Title: ZBTB8OS – Protein archease in Gallus gallus

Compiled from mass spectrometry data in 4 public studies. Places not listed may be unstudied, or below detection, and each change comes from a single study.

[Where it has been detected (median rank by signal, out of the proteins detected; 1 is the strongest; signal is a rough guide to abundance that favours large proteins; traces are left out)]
* liver; rank 2600 of 5300 (1 study)
* DT40 cells; rank 2500 of 4100 (1 study)
* chondrogenic micromass culture; rank 3500 of 5900 (1 study)
* brain; rank 4000 of 6300 (1 study)

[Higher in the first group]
* day 15 vs day 1 of chondrogenic culture, in chondrogenic micromass cultures from chicken embryonic limb bud chondroprogenitor cells: 2.3x (n=3)